**PE 36:1**

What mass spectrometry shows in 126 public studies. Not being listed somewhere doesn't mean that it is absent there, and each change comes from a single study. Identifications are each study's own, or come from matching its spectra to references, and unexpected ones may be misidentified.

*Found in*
• blood plasma (Homo sapiens)	19 studies
• liver (Mus musculus)	11 studies
• blood plasma (Mus musculus)	6 studies
• blood serum (Homo sapiens)	5 studies
• subcutaneous adipose tissue (Homo sapiens)	3 studies
• brain (Mus musculus)	3 studies
• kidney (Mus musculus)	3 studies
• skeletal muscle (Mus musculus)	3 studies
• cecal contents (Mus musculus)	3 studies
• retina (Mus musculus)	3 studies
• sciatic nerve (Mus musculus)	3 studies
• blood serum (Mus musculus)	3 studies
• blood plasma (Rattus norvegicus)	3 studies
• head (Drosophila melanogaster)	2 studies
• visceral adipose tissue (Homo sapiens)	2 studies
• Huh-7 Lok cells (Homo sapiens)	2 studies
• liver (Homo sapiens)	2 studies
• iPSC-derived microglia (Homo sapiens)	2 studies
• feces (Mus musculus)	2 studies
• cerebral cortex (Mus musculus)	2 studies
• lung airways (Mus musculus)	2 studies
• right ventricle (Ovis aries)	2 studies
• eggs (Aedes albopictus)	1 study
• bulb (Allium sativum)	1 study
• leaf (Arabidopsis thaliana)	1 study
• root (Arabidopsis thaliana)	1 study
• uterine flush (Bos taurus)	1 study
• duodenum (Canis lupus familiaris)	1 study
• ileum (Canis lupus familiaris)	1 study
• blood plasma (Canis lupus familiaris)	1 study
• larva (Danio rerio)	1 study
• fruit (Fragaria x ananassa)	1 study
• whole body (Haemonchus contortus)	1 study
• adipocytes (Homo sapiens)	1 study
• urine (Homo sapiens)	1 study
• bronchoalveolar lavage fluid (Homo sapiens)	1 study
• white adipose tissue (Homo sapiens)	1 study
• Huh7 cells (Homo sapiens)	1 study
• vitreous humor (Homo sapiens)	1 study
• GSC 8-11 cells (Homo sapiens)	1 study
• pancreatic cyst fluid (Homo sapiens)	1 study
• skeletal muscle (Homo sapiens)	1 study
• muscle (Homo sapiens)	1 study
• K562 cells (Homo sapiens)	1 study
• BT-549 cells (Homo sapiens)	1 study
• cerebrospinal fluid (Homo sapiens)	1 study
• prostate (Homo sapiens)	1 study
• 22Rv1 cells (Homo sapiens)	1 study
• BE(1)N cells (Homo sapiens)	1 study
• BE(2) cells (Homo sapiens)	1 study
• CHLA-122 cells (Homo sapiens)	1 study
• CHLA-136 cells (Homo sapiens)	1 study
• CHLA-15 cells (Homo sapiens)	1 study
• CHLA-20 cells (Homo sapiens)	1 study
• COG-N-144 cells (Homo sapiens)	1 study
• COG-N-145 cells (Homo sapiens)	1 study
• hepatocytes (Homo sapiens)	1 study
• umbilical cord blood plasma (Homo sapiens)	1 study
• cord blood plasma (Homo sapiens)	1 study
• HOG cells (Homo sapiens)	1 study
• brain organoids (Homo sapiens)	1 study
• stool (Homo sapiens)	1 study
• HEK293T cells (Homo sapiens)	1 study
• neutrophils (Homo sapiens)	1 study
• thyroid (Homo sapiens)	1 study
• hippocampus (Homo sapiens)	1 study
• frontal cortex (Homo sapiens)	1 study
• HEK293 cells (Homo sapiens)	1 study
• microglia (Homo sapiens)	1 study
• A549 cells (Homo sapiens)	1 study
• leaf (Lactuca sativa)	1 study
• fruit (Malus domestica)	1 study
• juvenile whole animal (Metacarcinus magister)	1 study
• adrenal gland (Mus musculus)	1 study
• brown adipose tissue (Mus musculus)	1 study
• ear skin (Mus musculus)	1 study
• eye (Mus musculus)	1 study
• small intestine (Mus musculus)	1 study
• testis (Mus musculus)	1 study
• white adipose tissue (Mus musculus)	1 study
• proximal small intestine (Mus musculus)	1 study
• distal small intestine (Mus musculus)	1 study
• gastric antrum (Mus musculus)	1 study
• gastric corpus (Mus musculus)	1 study
• dorsal root ganglion (Mus musculus)	1 study
• macrophages (Mus musculus)	1 study
• epididymal adipose tissue (Mus musculus)	1 study
• cecum (Mus musculus)	1 study
• cecum (Mus musculus with Bacteroides thetaiotaomicron)	1 study
• RAW264.7 cells (Mus musculus)	1 study
• entorhinal cortex (Mus musculus)	1 study
• primary visual cortex (Mus musculus)	1 study
• cortical neurons (Mus musculus)	1 study
• activated B cells (Mus musculus)	1 study
• CH12 cells (Mus musculus)	1 study
• heart (Mus musculus)	1 study
• spinal cord (Mus musculus)	1 study
• lung (Mus musculus)	1 study
• mPDAC1 cells (Mus musculus)	1 study
• pancreatic cancer cells (Mus musculus)	1 study
• embryonic cerebral cortex (Mus musculus)	1 study
• CD4+ T cells (Mus musculus)	1 study
• portal vein plasma (Mus musculus)	1 study
• microglia (Mus musculus)	1 study
• cortex (Mus musculus)	1 study
• leaf (Ocimum basilicum)	1 study
• supraspinatus muscle (Rattus norvegicus)	1 study
• distal colon (Rattus norvegicus)	1 study
• colon (Rattus norvegicus)	1 study
• intestinal neoplasm (Rattus norvegicus)	1 study
• blood serum (Rattus norvegicus)	1 study
• hippocampus (Rattus norvegicus)	1 study
• gastrocnemius muscle (Rattus norvegicus)	1 study
• heart (Rattus norvegicus)	1 study
• kidney (Rattus norvegicus)	1 study
• lung (Rattus norvegicus)	1 study
• liver (Rattus norvegicus)	1 study
• cultured cells (Saccharomyces cerevisiae)	1 study
• adult female worms (Schistosoma mansoni)	1 study
• fruit (Solanum lycopersicum)	1 study
• cultured cells (Trypanosoma brucei brucei)	1 study

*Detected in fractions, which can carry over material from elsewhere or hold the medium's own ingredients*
• corpus luteum, lipid droplets (Bos taurus)	1 study
• culture medium (Cricetulus griseus)	1 study
• frontal cortex, extracellular vesicles (Homo sapiens)	1 study
• gastric antrum, isolated glands (Mus musculus)	1 study
• gastric corpus, isolated glands (Mus musculus)	1 study
• RAW264.7 cells, dense microsomes (Mus musculus)	1 study
• RAW264.7 cells, mitochondria (Mus musculus)	1 study
• RAW264.7 cells, nucleus (Mus musculus)	1 study
• RAW264.7 cells, plasma membrane (Mus musculus)	1 study
• gastrocnemius muscle, mitochondria (Rattus norvegicus)	1 study
• cultured cells, culture medium (Veillonella parvula)	1 study

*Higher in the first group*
• db/db diabetic vs db/m control, in blood plasma of mice: 1.7-fold (n=5)
• 2 h after GLA-rich meal vs fasting baseline, in blood plasma of healthy adults in a meal-challenge crossover study: 1.6-fold (n=22)
• 2 h after control fat meal vs fasting baseline, in blood plasma of healthy adults in a meal-challenge crossover study: 1.8-fold (n=20)
• 2 h vs 0 h after a gamma-linolenic acid (borage oil) meal, in blood plasma of healthy adult volunteers: 1.7-fold (n=22)
• 4 h vs 0 h after control fat meal, in blood plasma of healthy adults: 1.9-fold (n=20)
• 4 h after control fat meal vs before the meal, in blood plasma of healthy adults: 2.1-fold (n=20)
• 4 h after control fat meal vs before the meal, in blood plasma of healthy adults: 1.8-fold (n=20)
• 4 h after gamma-linolenic acid (borage oil) meal vs before the meal, in blood plasma of healthy adults: 1.7-fold (n=22)
• prednisolone (3 days) vs before treatment, in blood plasma of fasted adult Beagle dogs in the prednisolone study: 2-fold (n=8)
• delivery vs first trimester, in maternal blood plasma from pregnant women: 1.7-fold (n=56)
• delivery vs first trimester, in plasma of pregnant women: 1.6-fold (n=44)
• myriocin vs no myriocin, both on trans-unsaturated high-fat diet, in blood plasma of Ldlr-/- mice fed a high-fat diet enriched in trans unsaturated fatty acids: 2.1-fold (n=10)
• high fat diet vs control diet, in Chchd10 S55L mutant mice, in serum of 250-day-old female mice: 2.6-fold (n=6)
• low-fiber purified diet vs chow, both with anti-PD-1, in serum of female C57BL/6J mice bearing subcutaneous tumors: 1.8-fold (n=8)
• high-fat diet (placebo water) vs chow diet, in cecal contents of 129S6/SvEvTac mice: 3.3-fold (n=4)
• high-fat diet (placebo water) vs chow diet, in cecal contents of C57BL/6J mice: 2.5-fold (n=3)
• lactate plus nitrate vs lactate alone, in Veillonella parvula cells grown anaerobically in SK medium: 2.5-fold (n=3)
• lactate plus nitrate vs nitrate alone, in Veillonella parvula cells grown anaerobically in SK medium: 1.6-fold (n=3)
• Fads2 knockout vs wild type, in liver of 8-10 week old male C57BL/6J mice: 1.5-fold (n=3)
• lipid-depleted vs lipid-replete serum, in RPMI, in KrasG12D; Trp53-null mouse pancreatic ductal adenocarcinoma cells (mPDAC1) cultured in RPMI-1640: 2.3-fold (n=3)
• mdx/mTR vs wild type, in tibialis anterior muscle of mice: 2.5-fold (n=6)
• 30 days after rotator cuff tear vs before tear, in left supraspinatus muscle of rats: 1.5-fold (n=5)
• 60 days after rotator cuff tear vs before tear, in left supraspinatus muscle of rats: 1.6-fold (n=5)

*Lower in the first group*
• dominant-negative Twinkle (K320E) vs Cre control, in in vitro LPS-activated splenic B cells from mice: 1.7-fold (n=7)
• SCD inhibitor CAY10566 vs vehicle, both on low oleic acid diet, in blood plasma of B16F10 melanoma-bearing C57BL/6 mice: 3-fold (n=6)
• high-fat diet vs low-fat control diet, before meal, in blood plasma of rats fed a high-fat diet vs blood plasma of rats fed a low-fat control diet: 2.1-fold (n=10)
• fasted vs fed in TgL mice after tamoxifen, in serum of adult mice: 3.1-fold (n=4)
• Cre-positive (Myrf loss) vs Cre-negative, 6 weeks after tamoxifen, in brain of Plp1-iCKO-Myrf mice: 2-fold (n=3)
• Cre-positive (Myrf loss) vs Cre-negative, 12 weeks after tamoxifen, in brain of Plp1-iCKO-Myrf mice: 1.8-fold (n=5)
• Th17 conditions vs no added cytokines, wild type, in in vitro differentiated CD4+ T cells from wild-type C57BL/6 mice: 1.6-fold (n=3)
• specific-pathogen-free microbiota vs germ-free, in feces of adult C57BL/6 mice: 1.9-fold (n=6)
• GBA1 knockout vs wild type, in human iPSC-derived microglia-like cells (iMG): 1.9-fold (n=3)
• GBA1 E326K variant vs wild type, in human iPSC-derived microglia-like cells (iMG): 2-fold (n=3)
• Cre-positive (Myrf loss) vs Cre-negative, 12 weeks after tamoxifen, in spinal cord of Plp1-iCKO-Myrf mice: 2.9-fold (n=5)
• Cre-positive (Myrf loss) vs Cre-negative, 18 weeks after tamoxifen, in spinal cord of Plp1-iCKO-Myrf mice: 2.1-fold (n=8)
• Cre-positive (Myrf loss) vs Cre-negative, 24 weeks after tamoxifen, in spinal cord of Plp1-iCKO-Myrf mice: 1.5-fold (n=3)

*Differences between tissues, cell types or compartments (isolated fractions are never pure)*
• cord blood vs first trimester maternal plasma, in Homo sapiens: 2.8-fold lower (n=44)